# Pseudomonas putida yhfA, OsmC family protein

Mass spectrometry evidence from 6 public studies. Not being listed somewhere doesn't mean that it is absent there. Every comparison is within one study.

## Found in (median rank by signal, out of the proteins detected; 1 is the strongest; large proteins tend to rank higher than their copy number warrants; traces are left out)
- cultured cells: no. 1100 of 2300 (6 studies, 870 to 1500)

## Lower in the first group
- Pseudomonas putida KT2440 cells; 0.5 uM PQQ vs DMSO, start-phase culture: 1.7x (n=4)
- Pseudomonas putida KT2440 cells; 50 uM PQQ vs DMSO, start-phase culture: 2.5x (n=4)